== Protein composition of isolated rat spermatids (1 to 265 of 4242) ==

Spermatids are the haploid germ cells formed after meiosis that remodel their chromatin, grow a flagellum and condense into sperm. Here they were isolated from rat testis and lysed whole.

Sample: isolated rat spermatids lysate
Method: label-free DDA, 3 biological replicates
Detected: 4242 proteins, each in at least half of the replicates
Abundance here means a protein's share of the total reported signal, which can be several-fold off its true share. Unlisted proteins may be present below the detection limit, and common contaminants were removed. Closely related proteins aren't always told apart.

Hspa2 Heat shock-related 70 kDa protein 2; 3.6%
Hsp90b1 Endoplasmin; 2.1%
Pdia3 Protein disulfide-isomerase; 1.9%
Hspa5 78 kDa glucose-regulated protein; 1.7%
Hspa4l Heat shock 70 kDa protein 4L; 1.4%
H4c2 Histone H4; 1.3%
Hsp90aa1 Heat shock protein HSP 90-alpha; 1.3%
Nasp Nuclear autoantigenic sperm protein; 0.97%
Fabp9 Fatty acid-binding protein 9; 0.93%
Dync1h1 Cytoplasmic dynein 1 heavy chain 1; 0.9%
Calr Calreticulin; 0.89%
Cct8 Chaperonin subunit 8 (Theta) (Predicted), isoform CRA_a; 0.81%
Atp5f1a ATP synthase F(1) complex subunit alpha, mitochondrial; 0.8%
Ywhae 14-3-3 protein epsilon; 0.76%
Vdac2 Non-selective voltage-gated ion channel VDAC2; 0.73%
Diablo Diablo homolog (Drosophila); 0.7%
Ldhc L-lactate dehydrogenase; 0.69%
Cct3 T-complex protein 1 subunit gamma; 0.62%
Cct2 T-complex protein 1 subunit beta; 0.61%
Hyou1 Hyou1 protein; 0.59%
Cct7 Chaperonin-containing TCP1 subunit 7; 0.57%
Eef1g Elongation factor 1-gamma; 0.57%
Tkfc Triokinase/FMN cyclase; 0.56%
Pebp1 Phosphatidylethanolamine-binding protein 1; 0.54%
Asrgl1 Isoaspartyl peptidase/L-asparaginase; 0.52%
Ybx2 Y box-binding protein 2; 0.51%
Spert Spermatid-associated protein; 0.49%
Ipo5 Importin 5; 0.45%
Cand1 Cullin-associated NEDD8-dissociated protein 1; 0.43%
Tpp2 Tripeptidyl-peptidase 2; 0.43%
Eef2 Elongation factor 2; 0.43%
Prdx1l1 Peroxiredoxin-1; 0.43%
Isyna1 Inositol-3-phosphate synthase 1; 0.43%
Hspa8 Heat shock cognate 71 kDa protein; 0.42%
Slc2a3 Solute carrier family 2 (Facilitated glucose transporter), member 3; 0.42%
Cltc Clathrin heavy chain 1; 0.41%
Hnrnpm Heterogeneous nuclear ribonucleoprotein M; 0.41%
Thop1 Thimet oligopeptidase; 0.41%
Eef1a1 Elongation factor 1-alpha 1; 0.4%
Tcp1 T-complex protein 1 subunit alpha; 0.4%
Spata20 Spermatogenesis-associated protein 20; 0.39%
Sod1 Superoxide dismutase; 0.38%
Atp5f1b ATP synthase F(1) complex catalytic subunit beta, mitochondrial; 0.37%
Cs Citrate synthase; 0.36%
Ywhaz 14-3-3 protein zeta/delta; 0.36%
Stip1 Stress-induced-phosphoprotein 1; 0.35%
Slc25a31 Solute carrier family 25 member 31; 0.34%
Ptpa Serine/threonine-protein phosphatase 2A activator; 0.34%
Cct5 T-complex protein 1 subunit epsilon; 0.34%
Sucla2 Succinate-CoA ligase subunit beta; 0.33%
Park7 Parkinson disease protein 7 homolog; 0.33%
Wdr54 WD repeat domain 54; 0.33%
Crat Carnitine O-acetyltransferase; 0.33%
Vdac3 Voltage-dependent anion-selective channel protein 3; 0.31%
Gpx4 Glutathione peroxidase; 0.31%
Trim28 Transcription intermediary factor 1-beta; 0.31%
Tubb4b Tubulin beta chain; 0.3%
Stmn1 Stathmin; 0.29%
Hspa9 Stress-70 protein, mitochondrial; 0.29%
Canx Calnexin; 0.29%
Hagh Hydroxyacyl glutathione hydrolase; 0.28%
Cd2ap CD2-associated protein; 0.28%
RGD1565183 Uncharacterized protein; 0.28%
Tbca Tubulin-specific chaperone A; 0.28%
Ttc21a Tetratricopeptide repeat domain 21A; 0.27%
Dnpep Aspartyl aminopeptidase; 0.26%
Cse1l Chromosome segregation 1-like; 0.26%
Rnpep Arginyl aminopeptidase (Aminopeptidase B); 0.25%
Clgn Calmegin; 0.25%
Pdilt Protein disulfide-isomerase-like protein of the testis; 0.25%
Cct4 T-complex protein 1 subunit delta; 0.24%
Immt MICOS complex subunit MIC60; 0.24%
Pgk2 Phosphoglycerate kinase; 0.23%
Gstm5 Glutathione S-transferase Mu 5; 0.23%
Rdh11 Retinol dehydrogenase 11 (All-trans/9-cis/11-cis); 0.22%
Pdia6 Protein disulfide-isomerase A6; 0.22%
Txnrd3 Thioredoxin reductase 3; 0.22%
Pabpc1 Polyadenylate-binding protein 1; 0.22%
Rpl7 60S ribosomal protein L7; 0.22%
LOC298795 Similar to 14-3-3 protein sigma; 0.21%
Eef1d Elongation factor 1-delta; 0.21%
Ppia Peptidyl-prolyl cis-trans isomerase A; 0.2%
Eno1 Alpha-enolase; 0.2%
Rpl18 60S ribosomal protein L18; 0.2%
Hspa4 Heat shock 70 kDa protein 4; 0.2%
Cox4i1 Cytochrome c oxidase subunit 4 isoform 1, mitochondrial; 0.2%
Psmd2 26S proteasome non-ATPase regulatory subunit 2; 0.2%
H1-9 Histone H1.9; 0.19%
Lrrc46 Leucine rich repeat containing 46, isoform CRA_a; 0.19%
Trap1 Heat shock protein 75 kDa, mitochondrial; 0.19%
Lrrc14 Leucine-rich repeat-containing protein 14; 0.19%
Cfap36 Cilia- and flagella-associated protein 36; 0.19%
Gcn1l1 GCN1 eIF2 alpha kinase activator-like 1; 0.19%
LOC100911422 Nuclear migration protein nudC-like; 0.19%
H1-6 Histone H1t; 0.19%
St13 Hsc70-interacting protein; 0.18%
Pgp Glycerol-3-phosphate phosphatase; 0.18%
Suclg1 Succinate--CoA ligase; 0.18%
Gmps GMP synthase [glutamine-hydrolyzing]; 0.18%
Rpl13 Large ribosomal subunit protein eL13; 0.18%
Hspa1l Heat shock 70 kDa protein 1-like; 0.18%
Shcbp1l SHC-binding and spindle-associated 1-like; 0.18%
COX2 Cytochrome c oxidase subunit 2; 0.17%
Cct6a Chaperonin containing Tcp1, subunit 6A (Zeta 1); 0.17%
Snx27 Sorting nexin family member 27, isoform CRA_b; 0.17%
Cpt2 Carnitine O-palmitoyltransferase 2, mitochondrial; 0.17%
Armt1 Damage-control phosphatase ARMT1; 0.17%
Mtch2 Mitochondrial carrier 2; 0.17%
Cox5a Cytochrome c oxidase subunit 5A, mitochondrial; 0.17%
Eprs Glutamyl-prolyl-tRNA synthetase; 0.17%
Mdh2 Malate dehydrogenase, mitochondrial; 0.17%
Rps16 Small ribosomal subunit protein uS9; 0.16%
Aco2 Aconitate hydratase, mitochondrial; 0.16%
Rpl6-ps1 60S ribosomal protein L6; 0.16%
Tsks Testis-specific serine kinase substrate; 0.16%
Dlat Dihydrolipoyllysine-residue acetyltransferase component of pyruvate dehydrogenase complex, mitochondrial; 0.16%
Hsp90ab1 Heat shock protein HSP 90-beta; 0.16%
Rpl15 Large ribosomal subunit protein eL15; 0.16%
Psma3 Proteasome subunit alpha type-3; 0.16%
Ruvbl2 RuvB-like helicase; 0.16%
Ipo4 Importin 4; 0.15%
Vps13a Vacuolar protein sorting 13A; 0.15%
Oxct2a Succinyl-CoA:3-ketoacid coenzyme A transferase 2A, mitochondrial; 0.15%
Dnaaf1 Dynein axonemal assembly factor 1; 0.15%
Ahcy Adenosylhomocysteinase; 0.15%
Pa2g4 Proliferation-associated protein 2G4; 0.15%
Xpnpep1 X-prolyl aminopeptidase (Aminopeptidase P) 1, soluble, isoform CRA_a; 0.15%
Glrx3 Glutaredoxin-3; 0.15%
Ldha L-lactate dehydrogenase; 0.15%
Psma1 Proteasome subunit alpha type-1; 0.15%
Lztfl1 Leucine zipper transcription factor-like protein 1; 0.15%
Tsta3 Tissue specific transplantation antigen P35B (Predicted), isoform CRA_a; 0.15%
Xpo1 Exportin-1; 0.15%
Hspd1 60 kDa heat shock protein, mitochondrial; 0.14%
Kpnb1 Importin subunit beta-1; 0.14%
Psmb5 Proteasome subunit beta type; 0.14%
Rpn1 Dolichyl-diphosphooligosaccharide--protein glycosyltransferase subunit 1; 0.14%
Hadhb Trifunctional enzyme subunit beta, mitochondrial; 0.14%
Pfn1 Profilin-1; 0.14%
Acyp1 Acylphosphatase; 0.14%
Cox5b Cytochrome c oxidase subunit 5B, mitochondrial; 0.14%
Cap1 Adenylyl cyclase-associated protein 1; 0.14%
Akr1b1 Aldo-keto reductase family 1 member B1; 0.14%
Tex101 Testis expressed gene 101; 0.14%
Uqcrc2 Cytochrome b-c1 complex subunit 2, mitochondrial; 0.13%
Creld2 Protein disulfide isomerase Creld2; 0.13%
Rpl13a 60S ribosomal protein L13a; 0.13%
Atp5po ATP synthase peripheral stalk subunit OSCP, mitochondrial; 0.13%
P4hb Protein disulfide-isomerase; 0.13%
Dnah12 Dynein heavy chain 12, axonemal; 0.13%
Psmd3 Proteasome (Prosome, macropain) 26S subunit, non-ATPase, 3; 0.13%
Usp7 Ubiquitin carboxyl-terminal hydrolase 7; 0.13%
Rpl4 60S ribosomal protein L4; 0.13%
Ran GTP-binding nuclear protein Ran; 0.12%
Dars Aspartyl-tRNA synthetase; 0.12%
Tufm Elongation factor Tu, mitochondrial; 0.12%
Fam213a Redox-regulatory protein FAM213A; 0.12%
Psmd11 26S proteasome non-ATPase regulatory subunit 11; 0.12%
Sh3gl3 Endophilin-A3; 0.12%
Gk2 Glucokinase activity, related sequence 2; 0.12%
Gykl1 Glucokinase activity, related sequence 1 (Predicted); 0.12%
Tcp11 T-complex protein 11 homolog; 0.12%
Rpl8 Large ribosomal subunit protein uL2; 0.12%
Pgam2 Phosphoglycerate mutase 2; 0.12%
Tomm34 Mitochondrial import receptor subunit TOM34; 0.12%
Fbp1 Fructose-1,6-bisphosphatase 1; 0.12%
Ldhb L-lactate dehydrogenase B chain; 0.12%
Cct6b Chaperonin containing Tcp1, subunit 6B (Zeta 2); 0.12%
Irgc Interferon-inducible GTPase 5; 0.12%
Kars1 Lysine--tRNA ligase; 0.12%
Pdha2 Pyruvate dehydrogenase E1 component subunit alpha, testis-specific form, mitochondrial; 0.12%
Atic Bifunctional purine biosynthesis protein ATIC; 0.12%
Hadha Trifunctional enzyme subunit alpha, mitochondrial; 0.11%
Ndufs1 NADH-ubiquinone oxidoreductase 75 kDa subunit, mitochondrial; 0.11%
Dnaja4 DnaJ (Hsp40) homolog, subfamily A, member 4; 0.11%
Acss2 Acyl-CoA synthetase short-chain family member 2; 0.11%
Nrdc Uncharacterized protein; 0.11%
Prdx4 Peroxiredoxin-4; 0.11%
Ift122 Intraflagellar transport 122; 0.11%
Cops2 COP9 signalosome complex subunit 2; 0.11%
Akr1a1 Aldo-keto reductase family 1 member A1; 0.11%
Uchl1 Ubiquitin carboxyl-terminal hydrolase isozyme L1; 0.11%
Bag6 Large proline-rich protein BAG6; 0.11%
Vars1 Valine--tRNA ligase; 0.11%
Stk33 Serine/threonine kinase 33; 0.11%
Cabs1 Calcium-binding and spermatid-specific protein 1; 0.11%
Ganab Alpha glucosidase 2 alpha neutral subunit (Predicted); 0.11%
Rps9 Small ribosomal subunit protein uS4; 0.11%
Rab11b Ras-related protein Rab-11B; 0.11%
Piwil1 Piwi like homolog 1 (Drosophila) (Predicted); 0.11%
Ap2b1 AP-2 complex subunit beta; 0.1%
Nsfl1c NSFL1 cofactor p47; 0.1%
Dld Dihydrolipoyl dehydrogenase, mitochondrial; 0.1%
Ube2l3 Ube2l3 protein; 0.1%
Rplp0 Large ribosomal subunit protein uL10; 0.1%
Ube2n Ubiquitin-conjugating enzyme E2 N; 0.1%
Spam1 Hyaluronidase PH-20; 0.099%
Ddost Dolichyl-diphosphooligosaccharide--protein glycosyltransferase 48 kDa subunit; 0.098%
Pcm1 Pericentriolar material 1; 0.098%
Manf Arginine-rich, mutated in early stage tumors (Predicted), isoform CRA_b; 0.097%
Psmd12 Proteasome (Prosome, macropain) 26S subunit, non-ATPase, 12; 0.096%
Pdia5 Protein disulfide-isomerase A5; 0.095%
Aamdc Adipogenesis-associated, Mth938 domain-containing; 0.093%
Plec Plectin; 0.093%
Rps18 40S ribosomal protein S18; 0.092%
Copa Coatomer subunit alpha; 0.091%
Psmd1 26S proteasome non-ATPase regulatory subunit 1; 0.091%
Atp2a2 Sarcoplasmic/endoplasmic reticulum calcium ATPase 2; 0.091%
Aldh9a1 4-trimethylaminobutyraldehyde dehydrogenase; 0.091%
Hsd17b4 Peroxisomal multifunctional enzyme type 2; 0.09%
Mesd LRP chaperone MESD; 0.09%
Adam2 A disintegrin and metalloprotease domain 2; 0.09%
Pdcd6ip Programmed cell death 6-interacting protein; 0.09%
Rps23 Small ribosomal subunit protein uS12; 0.089%
Psmd8 Proteasome 26S subunit, non-ATPase 8; 0.089%
Atp5pb ATP synthase peripheral stalk subunit b, mitochondrial; 0.088%
Cops4 COP9 signalosome complex subunit 4; 0.088%
Sar1a Uncharacterized protein; 0.087%
Akap3 A kinase (PRKA) anchor protein 3; 0.087%
Trim36 Tripartite motif-containing 36; 0.086%
Pafah1b1 Platelet-activating factor acetylhydrolase IB subunit alpha; 0.086%
Psmc1 26S proteasome regulatory subunit 4; 0.086%
Psmd13 26S proteasome non-ATPase regulatory subunit 13; 0.086%
Phpt1 Phosphohistidine phosphatase 1; 0.085%
Psmb1 Proteasome subunit beta type-1; 0.084%
Psmc2 26S protease regulatory subunit 7; 0.084%
Sec31a Protein transport protein Sec31A; 0.084%
Rpl23a Large ribosomal subunit protein uL23; 0.084%
Slc25a3 Phosphate carrier protein, mitochondrial; 0.082%
Api5 Api5 protein; 0.082%
Sod2 Superoxide dismutase [Mn], mitochondrial; 0.082%
Ppp1r7 Protein phosphatase 1 regulatory subunit 7; 0.082%
Nup54 Nuclear pore complex protein Nup54; 0.082%
Uchl3 Ubiquitin carboxyl-terminal hydrolase; 0.082%
Ace Angiotensin-converting enzyme; 0.081%
LOC134480579 Large ribosomal subunit protein eL21; 0.081%
Cep72 Centrosomal protein 72; 0.081%
Pdhb Pyruvate dehydrogenase E1 component subunit beta, mitochondrial; 0.081%
Ppp1r2 Protein phosphatase inhibitor 2; 0.081%
Gbf1 Golgi brefeldin A-resistant guanine nucleotide exchange factor 1; 0.08%
Psmc6 Proteasome 26S subunit, ATPase 6; 0.08%
Sptbn1 Spectrin beta chain; 0.08%
Atp5f1c ATP synthase F(1) complex subunit gamma, mitochondrial; 0.079%
Erlin2 Erlin-2; 0.079%
Psmc4 26S proteasome regulatory subunit 6B; 0.079%
Mpi Mannose-6-phosphate isomerase; 0.078%
Dctn1 Dynactin subunit 1; 0.078%
Sri LOC683667 protein; 0.077%
Psma4 Proteasome subunit alpha type-4; 0.077%
Pfkp ATP-dependent 6-phosphofructokinase; 0.076%
Phb2 Prohibitin-2; 0.076%
Dpep3 Dipeptidase 3; 0.075%
Efl1 Elongation factor-like GTPase 1; 0.075%
Bcap29 B-cell receptor-associated protein 29; 0.075%
Odf2 Outer dense fiber of sperm tails 2, isoform CRA_e; 0.075%
Tktl2 Transketolase-like 2; 0.074%
Psma5 Proteasome subunit alpha type; 0.074%
LOC100360726 Crystallin beta-gamma domain containing 3; 0.074%
Ldhal6b L-lactate dehydrogenase; 0.074%
Naxe NAD(P)H-hydrate epimerase; 0.074%
Ahcyl1 S-adenosylhomocysteine hydrolase-like protein 1; 0.073%
Git1 ARF GTPase-activating protein GIT1; 0.073%
Cul3 Cullin-3; 0.073%
Ube2m Ubiquitin-conjugating enzyme E2M; 0.073%
H1-1 Histone H1.1; 0.073%

The testis-enriched chaperones Hspa2 and Hspa4l rank near the top, alongside the germ-cell proteins Fabp9, Ldhc, Spert and Spata20. The RNA-binding protein Ybx2, which stores mRNAs for late translation in spermatids, is also abundant. Isolated spermatid fractions can carry some spermatocytes.